Nicotine plus oral contraceptives versus nicotine alone: hippocampal metabolites in female rats (positive-mode LC-MS)

Adult female Sprague-Dawley rats with regular estrous cycles received nicotine (6 mg/kg) either alone or together with oral contraceptives for one month, and their hippocampi were profiled by reversed-phase LC-MS in positive ion mode. The comparison isolates what adding contraceptive hormones does in animals already exposed to nicotine. The study was motivated by the greater susceptibility to ischemic neurodegeneration seen when nicotine and contraceptives are combined.

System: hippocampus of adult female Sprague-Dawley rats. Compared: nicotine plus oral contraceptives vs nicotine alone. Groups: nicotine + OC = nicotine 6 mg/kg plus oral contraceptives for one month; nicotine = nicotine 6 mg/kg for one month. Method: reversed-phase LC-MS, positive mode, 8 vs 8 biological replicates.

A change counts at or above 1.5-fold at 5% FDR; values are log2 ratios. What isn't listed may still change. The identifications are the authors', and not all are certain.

Of 76 compounds tested, 3 were higher and 4 lower in “nicotine + OC” than in “nicotine”.

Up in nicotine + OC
  3-Methylhistamine  +2.2, 8/8 agree, q=2e-05
  Succinic acid  +0.7, 7/8 agree, q=0.04
  Carnosine  +0.6, 8/8 agree, q=0.02

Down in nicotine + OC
  Cytidine  -1.3, 8/8 agree, q=6e-05
  Deoxycytidine  -1.0, 8/8 agree, q=0.0006
  Taurine  -0.8, 7/8 agree, q=0.04
  Adenine  -0.7, 8/8 agree, q=0.001

The increase in 3-methylhistamine and the decreases in cytidine, deoxycytidine and adenine resemble the effect of contraceptives given without nicotine. Succinate and carnosine rise, while taurine falls 1.8-fold.